# DAR GTPase 3, chloroplastic (DGP3) in Arabidopsis thaliana

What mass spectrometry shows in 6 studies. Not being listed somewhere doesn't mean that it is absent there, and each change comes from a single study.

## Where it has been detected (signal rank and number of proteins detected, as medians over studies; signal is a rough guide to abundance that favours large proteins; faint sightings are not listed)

- seedling — no. 3200 of 6000 (4 studies, 1800 to 4700)
- whole plant — no. 4400 of 10000 (1 study)

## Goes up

- gun1-101 clpc1 double mutant (20 days) vs wild type (11 days), in seedlings of Arabidopsis thaliana Col-0: quantified only in gun1 clpc1 double (n=3)